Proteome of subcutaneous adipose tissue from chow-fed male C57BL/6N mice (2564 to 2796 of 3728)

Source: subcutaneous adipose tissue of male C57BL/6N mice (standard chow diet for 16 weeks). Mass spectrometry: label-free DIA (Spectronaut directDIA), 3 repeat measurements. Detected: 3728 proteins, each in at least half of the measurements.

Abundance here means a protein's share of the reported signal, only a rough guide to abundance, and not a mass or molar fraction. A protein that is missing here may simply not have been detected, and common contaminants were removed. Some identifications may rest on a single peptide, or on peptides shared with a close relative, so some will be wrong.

gene	description	amount (ppm)	seen in
Gpihbp1	Glycosylphosphatidylinositol-anchored high density lipoprotein-binding protein 1	15	3/3
Rpl18a	Large ribosomal subunit protein eL20	15	3/3
Afg3l2	Mitochondrial inner membrane m-AAA protease component AFG3L2	15	3/3
Add2	Beta-adducin	15	3/3
Ssb	Lupus La protein homolog	15	3/3
Unc119b	Protein unc-119 homolog B	15	3/3
Fnbp1	Formin-binding protein 1	15	3/3
Chordc1	Cysteine and histidine-rich domain-containing protein 1	15	3/3
Skt	Sickle tail protein	15	3/3
Gcsh	Glycine cleavage system H protein, mitochondrial	15	3/3
Ptp4a2	Protein tyrosine phosphatase type IVA 2	15	3/3
Fmo2	Dimethylaniline monooxygenase [N-oxide-forming] 2	15	2/3
Hspa14	Heat shock 70 kDa protein 14	15	3/3
Trappc13	Trafficking protein particle complex subunit 13	15	2/3
Btf3	Transcription factor BTF3	15	3/3
Fblim1	Filamin-binding LIM protein 1	15	3/3
Wdr81	WD repeat-containing protein 81	15	3/3
Mad1l1	Mitotic spindle assembly checkpoint protein MAD1	15	2/3
Pcyox1	Prenylcysteine oxidase 1	15	3/3
Ubap2l	Ubiquitin-associated protein 2-like	15	3/3
Antxr2	Anthrax toxin receptor 2	15	3/3
Sccpdh	Saccharopine dehydrogenase-like oxidoreductase	15	3/3
Mbl2	Mannose-binding protein C	15	3/3
Casp6	Caspase-6	15	2/3
Nek9	Serine/threonine-protein kinase Nek9	15	3/3
Nudt7	Peroxisomal coenzyme A diphosphatase NUDT7	15	3/3
Agfg1	Arf-GAP domain and FG repeat-containing protein 1	15	3/3
Dysf	Dysferlin	15	3/3
Pdcl	Phosducin-like protein	15	3/3
Kgd4	Alpha-ketoglutarate dehydrogenase component 4	15	3/3
Rab3gap1	Rab3 GTPase-activating protein catalytic subunit	15	3/3
Sf3b1	Splicing factor 3B subunit 1	15	3/3
Casp1	Caspase-1	15	3/3
Hnrnpul1	Heterogeneous nuclear ribonucleoprotein U-like protein 1	15	3/3
Gnb4	Guanine nucleotide-binding protein subunit beta-4	15	3/3
Dcaf7	DDB1- and CUL4-associated factor 7	15	3/3
Ccdc50	Coiled-coil domain-containing protein 50	15	3/3
Eif1	Eukaryotic translation initiation factor 1	15	3/3
Gvin1	Interferon-induced very large GTPase 1	15	3/3
IntS13	Integrator complex subunit 13	15	3/3
Atad3a	ATPase family AAA domain-containing protein 3A	15	3/3
Abcg2	Broad substrate specificity ATP-binding cassette transporter ABCG2	15	3/3
Lpgat1	Acyl-CoA:lysophosphatidylglycerol acyltransferase 1	15	3/3
Idi1	Isopentenyl-diphosphate Delta-isomerase 1	15	3/3
Tle3	Transducin-like enhancer protein 3	15	3/3
Gstm5	Glutathione S-transferase Mu 5	15	3/3
Acy1	Aminoacylase-1	15	3/3
mt-Nd3	NADH-ubiquinone oxidoreductase chain 3	15	3/3
Scd1	Acyl-CoA desaturase 1	15	3/3
Rhot1	Mitochondrial Rho GTPase 1	15	3/3
Snrpe	Small nuclear ribonucleoprotein E	15	3/3
Dtx3l	E3 ubiquitin-protein ligase DTX3L	15	3/3
Ctsf	Cathepsin F	15	3/3
Cpox	Oxygen-dependent coproporphyrinogen-III oxidase, mitochondrial	15	3/3
Txnrd3	Thioredoxin reductase 3	15	3/3
Prrc1	Protein PRRC1	15	3/3
Krt18	Keratin, type I cytoskeletal 18	15	3/3
Ftcd	Formimidoyltransferase-cyclodeaminase	15	2/3
Sirpa	Tyrosine-protein phosphatase non-receptor type substrate 1	15	3/3
Hp1bp3	Heterochromatin protein 1-binding protein 3	15	3/3
Fam114a1	Protein Noxp20	15	3/3
Srpx2	Sushi repeat-containing protein SRPX2	15	2/3
Rpl23	Large ribosomal subunit protein uL14	15	3/3
Jph2	Junctophilin-2	15	3/3
Chlsn	Cholesin	15	3/3
Ptprf	Receptor-type tyrosine-protein phosphatase F	15	3/3
Bag1	BAG family molecular chaperone regulator 1	15	2/3
Gp1ba	Platelet glycoprotein Ib alpha chain	15	3/3
Mindy2	Ubiquitin carboxyl-terminal hydrolase MINDY-2	15	3/3
Nudcd1	NudC domain-containing protein 1	15	3/3
Ptma	Prothymosin alpha	15	2/3
Ube2z	Ubiquitin-conjugating enzyme E2 Z	15	3/3
Mob4	MOB-like protein phocein	15	2/3
Dhps	Deoxyhypusine synthase	15	3/3
RO60	RNA-binding protein Ro60	14	3/3
Poldip2	Polymerase delta-interacting protein 2	14	3/3
Camk1	Calcium/calmodulin-dependent protein kinase type 1	14	3/3
Itgb2	Integrin beta-2	14	3/3
Naalad2	N-acetylated-alpha-linked acidic dipeptidase 2	14	3/3
Reep6	Receptor expression-enhancing protein 6	14	3/3
Arl1	ADP-ribosylation factor-like protein 1	14	3/3
Usp10	Ubiquitin carboxyl-terminal hydrolase 10	14	3/3
Tpm4	Tropomyosin alpha-4 chain	14	3/3
Wdr44	WD repeat-containing protein 44	14	3/3
Atp5pf	ATP synthase peripheral stalk subunit F6, mitochondrial	14	3/3
Lmf1	Lipase maturation factor 1	14	3/3
Lztfl1	Leucine zipper transcription factor-like protein 1	14	3/3
Scrn2	Secernin-2	14	3/3
Msi2	RNA-binding protein Musashi homolog 2	14	3/3
Cyp2f2	Cytochrome P450 2F2	14	3/3
Rpl35	Large ribosomal subunit protein uL29	14	2/3
Cd93	Complement component C1q receptor	14	3/3
Cd209b	CD209 antigen-like protein B	14	3/3
Snx7	Sorting nexin-7	14	3/3
Ptprc	Receptor-type tyrosine-protein phosphatase C	14	3/3
Ergic1	Endoplasmic reticulum-Golgi intermediate compartment protein 1	14	3/3
Stx5	Syntaxin-5	14	2/3
Cox7a1	Cytochrome c oxidase subunit 7A1, mitochondrial	14	2/3
Actr1b	Beta-centractin	14	3/3
Iqgap2	Ras GTPase-activating-like protein IQGAP2	14	3/3
Ankrd44	Serine/threonine-protein phosphatase 6 regulatory ankyrin repeat subunit B	14	3/3
Fundc2	FUN14 domain-containing protein 2	14	3/3
Scrib	Protein scribble homolog	14	3/3
Pip4k2c	Phosphatidylinositol 5-phosphate 4-kinase type-2 gamma	14	3/3
Pak1	Serine/threonine-protein kinase PAK 1	14	2/3
Urah	5-hydroxyisourate hydrolase	14	2/3
Tubb4a	Tubulin beta-4A chain	14	3/3
Snrnp40	U5 small nuclear ribonucleoprotein 40 kDa protein	14	3/3
Mrps28	Small ribosomal subunit protein bS1m	14	3/3
Mia3	Transport and Golgi organization protein 1 homolog	14	3/3
Gfm1	Elongation factor G, mitochondrial	14	3/3
Hectd1	E3 ubiquitin-protein ligase HECTD1	14	3/3
Fbn2	Fibrillin-2	14	3/3
Endod1	Endonuclease domain-containing 1 protein	14	3/3
Thy1	Thy-1 membrane glycoprotein	14	3/3
Fermt3	Fermitin family homolog 3	14	3/3
Iars1	Isoleucine--tRNA ligase, cytoplasmic	14	3/3
Rap1b	Ras-related protein Rap-1b	14	3/3
Lrrc57	Leucine-rich repeat-containing protein 57	14	3/3
Gstm7	Glutathione S-transferase Mu 7	14	3/3
Ctso	Cathepsin O	14	3/3
Loxl1	Lysyl oxidase homolog 1	14	3/3
Pgm3	Phosphoacetylglucosamine mutase	14	3/3
Copz2	Coatomer subunit zeta-2	14	3/3
Shank3	SH3 and multiple ankyrin repeat domains protein 3	14	3/3
C5ar1	C5a anaphylatoxin chemotactic receptor 1	14	3/3
Plxnb2	Plexin-B2	14	3/3
Mapkapk2	MAP kinase-activated protein kinase 2	14	3/3
Ddhd2	Triacylglycerol hydrolase DDHD2	14	3/3
Arhgef1	Rho guanine nucleotide exchange factor 1	14	3/3
Spryd4	SPRY domain-containing protein 4	14	2/3
Fcho2	F-BAR domain only protein 2	14	3/3
Sms	Spermine synthase	14	3/3
Ank1	Ankyrin-1	14	3/3
Surf4	Surfeit locus protein 4	14	3/3
Smarce1	SWI/SNF-related matrix-associated actin-dependent regulator of chromatin subfamily E member 1	14	3/3
Nudt12	NAD-capped RNA hydrolase NUDT12	14	3/3
Ociad1	OCIA domain-containing protein 1	14	3/3
Washc1	WASH complex subunit 1	14	3/3
Ptpn1	Tyrosine-protein phosphatase non-receptor type 1	14	3/3
Snrnp200	U5 small nuclear ribonucleoprotein 200 kDa helicase	14	3/3
Vps18	Vacuolar protein sorting-associated protein 18 homolog	14	3/3
Cd55	Complement decay-accelerating factor, GPI-anchored	14	3/3
Atpaf2	ATP synthase mitochondrial F1 complex assembly factor 2	14	3/3
Oxr1	Oxidation resistance protein 1	14	3/3
Rabep2	Rab GTPase-binding effector protein 2	14	2/3
Ubqln1	Ubiquilin-1	14	2/3
Alg5	Dolichyl-phosphate beta-glucosyltransferase	14	3/3
Mecp2	Methyl-CpG-binding protein 2	14	3/3
Stim1	Stromal interaction molecule 1	14	3/3
Exoc4	Exocyst complex component 4	14	3/3
Usp9x	Ubiquitin carboxyl-terminal hydrolase 9X	14	3/3
Btnl9	Butyrophilin-like protein 9	14	3/3
Mtx1	Metaxin-1	14	3/3
Setd7	Histone-lysine N-methyltransferase SETD7	14	3/3
Txlna	Alpha-taxilin	14	3/3
Pdlim4	PDZ and LIM domain protein 4	14	3/3
Osbpl9	Oxysterol-binding protein-related protein 9	14	3/3
Slc44a1	Choline transporter-like protein 1	14	3/3
Nop58	Nucleolar protein 58	14	3/3
Dpm1	Dolichol-phosphate mannosyltransferase subunit 1	14	3/3
Rrp9	U3 small nucleolar RNA-interacting protein 2	14	2/3
Ccdc43	Coiled-coil domain-containing protein 43	14	3/3
Lsm3	U6 snRNA-associated Sm-like protein LSm3	14	3/3
U2af2	Splicing factor U2AF 65 kDa subunit	14	3/3
Prcp	Lysosomal Pro-X carboxypeptidase	14	3/3
Pycr2	Pyrroline-5-carboxylate reductase 2	14	3/3
Sf3a1	Splicing factor 3A subunit 1	14	3/3
Dnajc7	DnaJ homolog subfamily C member 7	14	3/3
Bmp2k	BMP-2-inducible protein kinase	14	3/3
Parp9	Protein mono-ADP-ribosyltransferase PARP9	14	3/3
Exosc7	Exosome complex exonuclease RRP42	13	2/3
Itgb4	Integrin beta-4	13	3/3
Ifi204	Interferon-activable protein 204	13	3/3
Numa1	Nuclear mitotic apparatus protein 1	13	3/3
Hhatl	Protein-cysteine N-palmitoyltransferase HHAT-like protein	13	3/3
Cad	Multifunctional protein CAD	13	3/3
Dnajc9	DnaJ homolog subfamily C member 9	13	3/3
Ptges2	Prostaglandin E synthase 2	13	2/3
Diaph2	Protein diaphanous homolog 2	13	3/3
Papss1	Bifunctional 3'-phosphoadenosine 5'-phosphosulfate synthase 1	13	3/3
Creg1	Protein CREG1	13	3/3
Itga5	Integrin alpha-5	13	3/3
Psip1	PC4 and SFRS1-interacting protein	13	3/3
Me2	NAD-dependent malic enzyme, mitochondrial	13	3/3
Ank2	Ankyrin-2	13	3/3
Ppm1g	Protein phosphatase 1G	13	3/3
Ezr	Ezrin	13	3/3
Gbp2	Guanylate-binding protein 2	13	3/3
Phyhd1	Phytanoyl-CoA dioxygenase domain-containing protein 1	13	3/3
Ppfibp1	Liprin-beta-1	13	3/3
Tenm4	Teneurin-4	13	3/3
Rpl36a	Large ribosomal subunit protein eL42	13	3/3
Rwdd4	RWD domain-containing protein 4	13	3/3
Iigp1	Interferon-inducible GTPase 1	13	2/3
Tsc22d4	TSC22 domain family protein 4	13	3/3
Pdcd4	Programmed cell death protein 4	13	3/3
Ankfy1	Rabankyrin-5	13	3/3
Pdcl3	Phosducin-like protein 3	13	3/3
Cab39	Calcium-binding protein 39	13	3/3
Smarcb1	SWI/SNF-related matrix-associated actin-dependent regulator of chromatin subfamily B member 1	13	3/3
Sipa1	Signal-induced proliferation-associated protein 1	13	3/3
Slc12a2	Solute carrier family 12 member 2	13	2/3
Atp9a	Probable phospholipid-transporting ATPase IIA	13	3/3
Gan	Gigaxonin	13	3/3
Derl1	Derlin-1	13	3/3
P4ha2	Prolyl 4-hydroxylase subunit alpha-2	13	3/3
Naa10	N-alpha-acetyltransferase 10	13	3/3
Mfap1a	Microfibrillar-associated protein 1A	13	3/3
Sltm	SAFB-like transcription modulator	13	3/3
Ptms	Parathymosin	13	3/3
Ptcd3	Small ribosomal subunit protein mS39	13	2/3
Trappc9	Trafficking protein particle complex subunit 9	13	3/3
Hmox2	Heme oxygenase 2	13	3/3
Ssbp1	Single-stranded DNA-binding protein, mitochondrial	13	3/3
Txndc9	Thioredoxin domain-containing protein 9	13	3/3
Arap1	Arf-GAP with Rho-GAP domain, ANK repeat and PH domain-containing protein 1	13	3/3
Abhd12	Lysophosphatidylserine lipase ABHD12	13	3/3
Babam2	BRISC and BRCA1-A complex member 2	13	3/3
Rufy1	RUN and FYVE domain-containing protein 1	13	3/3
Eps8	Epidermal growth factor receptor kinase substrate 8	13	3/3
Gpkow	G-patch domain and KOW motifs-containing protein	13	3/3
Pald1	Paladin	13	3/3
Cpn1	Carboxypeptidase N catalytic chain	13	3/3
Nadk	NAD kinase	13	3/3
Lrrfip2	Leucine-rich repeat flightless-interacting protein 2	13	3/3
Usp15	Ubiquitin carboxyl-terminal hydrolase 15	13	3/3
Cul2	Cullin-2	13	3/3
Tgfb1i1	Transforming growth factor beta-1-induced transcript 1 protein	13	3/3
Sec23b	Protein transport protein Sec23B	13	2/3
Arpc1a	Actin-related protein 2/3 complex subunit 1A	13	2/3
Vps28	Vacuolar protein sorting-associated protein 28 homolog	13	3/3
Sra1	Steroid receptor RNA activator 1	13	3/3